Dglucy (D-glutamate cyclase, mitochondrial) in Mus musculus (entries 1 to 162 of 325)

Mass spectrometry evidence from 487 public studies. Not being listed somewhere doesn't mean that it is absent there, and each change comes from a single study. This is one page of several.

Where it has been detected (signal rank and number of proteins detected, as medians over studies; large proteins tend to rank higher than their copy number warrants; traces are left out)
kidney tubules — no. 390 of 6100 (2 studies, 340 to 440)
right ventricle — no. 480 of 4800 (4 studies, 400 to 660)
left ventricle — no. 490 of 4700 (6 studies, 270 to 660)
kidney — no. 530 of 4800 (26 studies, middle half 430 to 680)
left atrium — no. 580 of 5300 (2 studies, 420 to 740)
reprogrammed hepatocytes — no. 500 of 3800 (1 study)
podocytes — no. 710 of 7400 (1 study)
Y1 cells — no. 510 of 3400 (1 study)
right atrium — no. 710 of 5500 (2 studies, 620 to 800)
spinal cord macrophages — no. 960 of 8400 (1 study)
heart — no. 640 of 3600 (31 studies, middle half 550 to 790)
primary myoblasts — no. 770 of 5000 (2 studies, 760 to 770)
hepatoma cells — no. 1000 of 8600 (1 study)
lacrimal gland — no. 420 of 1500 (1 study)
skin fibroblasts — no. 890 of 5400 (1 study)
hepatocytes — no. 890 of 5300 (4 studies, 640 to 1900)
cardiomyocytes — no. 510 of 1600 (4 studies, 300 to 620)
colon epithelium (Mus musculus with Citrobacter rodentium) — no. 1000 of 6300 (1 study)
heart infarct border zone — no. 700 of 2900 (1 study)
heart left ventricle — no. 620 of 2200 (7 studies, 310 to 990)
LLC cells — no. 1000 of 5500 (1 study)
adipose tissue — no. 1100 of 6500 (1 study)
kidney cortex — no. 570 of 1700 (2 studies, 410 to 730)
astrocytes — no. 1200 of 6800 (2 studies, 610 to 1800)
pericytes — no. 1000 of 5000 (1 study)
liver — no. 1000 of 4800 (85 studies, middle half 850 to 1200)
spinal cord neural stem cells — no. 1100 of 5400 (1 study)
colon epithelial cells — no. 1200 of 5800 (4 studies, 1000 to 1900)
gonadal adipose tissue — no. 1200 of 6400 (1 study)
soleus muscle — no. 1100 of 4800 (5 studies, 870 to 1100)
AML cells — no. 1200 of 5600 (1 study)
primary hepatocytes — no. 1100 of 4900 (2 studies, 870 to 1300)
cardiac endothelial cells — no. 730 of 2100 (1 study)
lymph node fibroblastic reticular cells — no. 840 of 2800 (1 study)
muscle-tendon junction — no. 940 of 3400 (1 study)
small intestine epithelium — no. 1100 of 4200 (2 studies, 940 to 1200)
subcutaneous adipose tissue — no. 1300 of 6200 (2 studies, 1100 to 1500)
brown adipose tissue — no. 1100 of 4500 (10 studies, middle half 860 to 1300)
bEnd.3 cells — no. 1200 of 5300 (2 studies, 980 to 1400)
kidney (Mus musculus with Mouse kidney parvovirus) — no. 750 of 2100 (1 study)
intestinal organoids — no. 1200 of 5300 (2 studies, 900 to 1500)
lung fibroblasts — no. 1400 of 7100 (1 study)
peritoneal macrophages — no. 1400 of 6800 (1 study)
preosteoclasts — no. 1200 of 5600 (1 study)
diaphragm — no. 1300 of 6100 (1 study)
subcutaneous white adipose tissue — no. 1300 of 6100 (3 studies, 1200 to 1600)
macrophages — no. 1300 of 5500 (2 studies, 1100 to 1500)
CGR8 cells — no. 1400 of 6000 (1 study)
intestinal crypts — no. 1100 of 3800 (2 studies, 220 to 2000)
peritoneal mast cells — no. 1300 of 4700 (1 study)
osteoclasts — no. 1100 of 3400 (1 study)
tibialis anterior muscle — no. 920 of 2300 (2 studies, 780 to 1100)
gonadal white adipocytes — no. 1700 of 7600 (1 study)
circle of Willis — no. 1200 of 4000 (1 study)
gastrocnemius muscle — no. 1100 of 3400 (5 studies, 740 to 1700)
skeletal muscle — no. 1100 of 3300 (11 studies, middle half 940 to 1400)
stomach — no. 1700 of 7700 (3 studies, 1400 to 5100)
Hoxb8-derived macrophages — no. 1300 of 4300 (1 study)
visceral adipose tissue — no. 1600 of 6300 (2 studies)
intestine — no. 1600 of 6200 (2 studies, 1200 to 2000)
calvarial osteoblasts — no. 1400 of 4800 (1 study)
splenic red pulp macrophages — no. 1600 of 6400 (1 study)
C2C12 cells — no. 1600 of 6100 (2 studies)
abscess interface (Mus musculus with Staphylococcus aureus) — no. 980 of 2200 (1 study)
peritoneal exudate cells — no. 1500 of 4700 (1 study)
NIH-3T3 cells — no. 1800 of 6800 (3 studies, 1700 to 3000)
jejunum — no. 1800 of 6700 (2 studies, 1700 to 1900)
RAW264.7 cells — no. 1600 of 5300 (3 studies, 1300 to 2100)
microglia — no. 1700 of 6000 (9 studies, middle half 1400 to 1800)
muscle — no. 1300 of 3500 (2 studies, 880 to 1700)
Hepa 1-6 cells — no. 1900 of 7800 (1 study)
tenocytes — no. 1800 of 6200 (1 study)
large intestine — no. 1900 of 7300 (1 study)
bone marrow monocytes — no. 1400 of 4100 (1 study)
skeletal muscle fibers — no. 970 of 1800 (1 study)
marginal zone B cells — no. 1600 of 4900 (1 study)
thalamus — no. 2200 of 8800 (1 study)
splenic marginal zone B cells — no. 1600 of 4900 (1 study)
IMG microglial cells — no. 2100 of 7700 (2 studies, 1600 to 2500)
BV-2 cells — no. 1800 of 6000 (3 studies, 1400 to 3200)
C2C12 myotubes — no. 1800 of 5400 (2 studies, 1600 to 1900)
spleen T cells — no. 1400 of 3300 (1 study)
KP-1 cells — no. 1500 of 3600 (1 study)
immortalized bone marrow-derived macrophages — no. 1600 of 4400 (5 studies, 1300 to 3300)
bone marrow-derived macrophages — no. 1700 of 5100 (9 studies, middle half 1400 to 2100)
colon — no. 1900 of 6100 (6 studies, 830 to 4400)
cortex — no. 2000 of 6700 (1 study)
midbrain — no. 1800 of 5100 (1 study)
J774A.1 cells — no. 1900 of 5900 (1 study)
bone marrow inflammatory monocytes — no. 2000 of 6700 (1 study)
naive CD8+ T cells — no. 1700 of 4700 (2 studies, 500 to 2900)
epididymal white adipose tissue — no. 1800 of 5500 (4 studies, 1400 to 2900)
kidney glomerulus — no. 2300 of 8800 (1 study)
gastric epithelial cells — no. 1700 of 4400 (1 study)
Ba/F3 cells — no. 1800 of 5300 (2 studies, 1400 to 2300)
quadriceps muscle — no. 1400 of 3100 (3 studies, 1200 to 1900)
Th17 cells — no. 1700 of 4600 (2 studies, 1600 to 1800)
liver-recruited macrophages — no. 1700 of 4600 (1 study)
brain endothelial cells — no. 2000 of 6400 (2 studies, 1100 to 3000)
fibroblasts — no. 2300 of 7900 (1 study)
γδT17 cells — no. 2000 of 6100 (1 study)
glomeruli — no. 2600 of 9700 (1 study)
glomerulus — no. 1700 of 4200 (5 studies, 1100 to 3200)
Th2 cells — no. 2200 of 7200 (2 studies, 1400 to 3000)
spleen — no. 2400 of 8100 (7 studies, 800 to 3600)
distal colon — no. 2100 of 6000 (1 study)
hypothalamus — no. 2100 of 6200 (6 studies, 2000 to 3500)
intestinal epithelial cells — no. 2300 of 7300 (1 study)
rectus femoris muscle — no. 1400 of 2700 (1 study)
alveolar type 2 cells — no. 1700 of 3700 (1 study)
pancreas — no. 2400 of 7400 (2 studies, 2100 to 2700)
3T3-L1 adipocytes — no. 1300 of 2200 (1 study)
muscle stem cells — no. 2100 of 5800 (2 studies, 850 to 3400)
natural killer cells — no. 1900 of 4600 (1 study)
pancreatic islets — no. 2400 of 7200 (4 studies, 1800 to 3400)
nucleus accumbens — no. 2100 of 5400 (1 study)
triceps brachii muscle — no. 1300 of 2000 (1 study)
mast cells — no. 2300 of 6600 (1 study)
embryonic fibroblasts — no. 2300 of 6400 (14 studies, middle half 1500 to 2500)
blood myeloid cells — no. 2200 of 6000 (1 study)
small intestine — no. 2200 of 6000 (2 studies, 1400 to 3000)
sublingual gland — no. 1800 of 3900 (1 study)
AML12 cells — no. 1800 of 4100 (3 studies, 1000 to 2300)
prostate — no. 1600 of 3100 (2 studies, 1500 to 1700)
dorsal root ganglion macrophages — no. 1200 of 1900 (1 study)
lung adenocarcinoma cells — no. 2200 of 5500 (1 study)
bone marrow-derived dendritic cells — no. 1700 of 3200 (1 study)
liver sinusoidal endothelial cells — no. 2400 of 6500 (1 study)
cancer-associated fibroblasts — no. 2200 of 5500 (1 study)
forebrain — no. 2600 of 7600 (1 study)
cultured microglia — no. 2500 of 7000 (1 study)
proximal colon — no. 2300 of 5900 (1 study)
cecum — no. 2000 of 4200 (1 study)
Hoxb8-derived neutrophils — no. 1900 of 3900 (1 study)
striatum — no. 2400 of 6100 (6 studies, 2000 to 5000)
ileum — no. 2400 of 6100 (1 study)
submandibular gland — no. 1900 of 3900 (1 study)
alveolar macrophages — no. 2000 of 4000 (1 study)
cortical astrocytes — no. 2600 of 6500 (1 study)
bone marrow-derived dendritic cells (Mus musculus with Murine coronavirus) — no. 1600 of 2600 (1 study)
testis — no. 3100 of 9500 (2 studies, 1000 to 5300)
ventral tegmental area — no. 1800 of 3200 (1 study)
thoracic aorta — no. 2900 of 7900 (1 study)
CD4+ T cells — no. 2800 of 7100 (7 studies, 1800 to 4800)
cytotoxic T cells — no. 2700 of 6600 (5 studies, 1500 to 3400)
tendon — no. 2000 of 3600 (1 study)
granulosa cells — no. 1900 of 3200 (1 study)
lung — no. 2700 of 6300 (12 studies, middle half 2200 to 2900)
hippocampus — no. 2800 of 6500 (11 studies, middle half 2700 to 3200)
BMA3.1A7 cells — no. 2600 of 5500 (1 study)
lymph node T cells — no. 2900 of 7000 (1 study)
cortico-hippocampal neurons — no. 2200 of 3800 (1 study)
hematopoietic progenitor cells — no. 2900 of 6600 (1 study)
naive CD4+ T cells — no. 2300 of 4200 (2 studies, 2200 to 2400)
mesangial cells — no. 2100 of 3500 (1 study)
T-cell blasts — no. 2300 of 4100 (1 study)
CD8+ T cells — no. 2900 of 6700 (9 studies, middle half 1900 to 3600)
activated CD4+ T cells — no. 2500 of 4600 (2 studies, 2200 to 2700)
cortical neurons — no. 2900 of 6000 (3 studies, 2200 to 5300)
hippocampal neurons — no. 3200 of 7300 (2 studies, 2200 to 4200)
Hoxb8 progenitor cells — no. 2600 of 4800 (1 study)
brain — no. 2900 of 6000 (18 studies, middle half 2300 to 3300)